Psd2 (PH and SEC7 domain-containing protein 2), Mus musculus [Q6P1I6]

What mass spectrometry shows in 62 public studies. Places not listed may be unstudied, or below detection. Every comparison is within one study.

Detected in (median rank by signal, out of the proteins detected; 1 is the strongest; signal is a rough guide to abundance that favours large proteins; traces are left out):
- calvaria  rank 770 of 4600 (1 study)
- astrocytes  rank 1700 of 6200 (1 study)
- thalamus  rank 2400 of 8800 (1 study)
- cerebellum  rank 2100 of 5700 (8 studies, middle half 1800 to 2300)
- Purkinje cells  rank 1600 of 2600 (1 study)
- cortical neurons  rank 2600 of 6500 (4 studies, 2100 to 3200)
- primary neurons  rank 3300 of 9200 (1 study)
- hypothalamus  rank 3000 of 6700 (4 studies, 2500 to 4900)
- pelvis  rank 2900 of 6100 (1 study)
- brain  rank 3000 of 6400 (18 studies, middle half 2300 to 3600)
- cortical neurons (Mus musculus with West Nile virus)  rank 2800 of 4800 (1 study)
- striatum  rank 3700 of 7800 (3 studies, 3500 to 4200)
- forearm bone  rank 3400 of 6400 (1 study)
- forebrain  rank 3800 of 7600 (1 study)
- hippocampus  rank 3700 of 7000 (8 studies, middle half 3200 to 4300)
- dentate gyrus  rank 3300 of 4700 (1 study)
- prefrontal cortex  rank 3900 of 6300 (2 studies, 3500 to 4400)
- cerebral cortex  rank 4200 of 6800 (5 studies, 2400 to 5000)
- femur  rank 4200 of 6200 (1 study)
- liver  rank 5900 of 11000 (1 study)
- kidney  rank 6300 of 11000 (1 study)

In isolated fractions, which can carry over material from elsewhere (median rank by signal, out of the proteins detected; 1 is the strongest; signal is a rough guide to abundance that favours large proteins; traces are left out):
- inferior colliculus, synaptosome-enriched P2 fraction  rank 1100 of 4700 (1 study)
- spinal cord, insoluble fraction  rank 1100 of 3800 (1 study)
- cerebral cortex, synaptoneurosomes  rank 2000 of 8600 (1 study)

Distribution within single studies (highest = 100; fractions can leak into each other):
- cerebellum 100, cerebral cortex 39, hippocampus 38
- brain 100, liver 35, kidney 29
- cerebellum 100, tectum 46, striatum 32, septum 30, down to olfactory bulb 19

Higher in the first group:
- E15.5 vs E14, in neocortex lysate of CD-1 mice: 2.3x (n=3)

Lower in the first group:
- 4 weeks vs 1 week of age, in brain of C57BL/6J mice: 1.6x (n=9)

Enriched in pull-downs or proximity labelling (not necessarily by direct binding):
- Anxa1-Cre APEX2 pull-down vs Cre-negative control, Lrrk2 G2019S vehicle, in streptavidin pull-downs of APEX2-biotinylated proteins from the substantia nigra pars compacta of adult mice with Anxa1-Cre-targeted dopamine neurons: quantified only in G2019S vehicle (n=3)

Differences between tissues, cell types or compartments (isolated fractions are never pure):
- cerebellum vs frontal cortex, in Mus musculus: 3.6x higher (n=8)
- dorsal spinal cord vs dorsal root ganglia, in Mus musculus: quantified only in Spinal cord (n=6)
- kidney vs brain, in Mus musculus: 3.4x lower (n=2)
- liver vs brain, in Mus musculus: 2.8x lower (n=2)

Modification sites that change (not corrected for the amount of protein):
- S110 phosphorylation (Q6P1I6): TrkC D240A;D242A knock-in vs wild type, in hippocampus of 4-week-old mice: 1.5x higher (n=4)
- S746 phosphorylation (Q6P1I6): TrkC D240A;D242A knock-in vs wild type, in cortex of 4-6 week-old mice: 1.5x lower (n=4)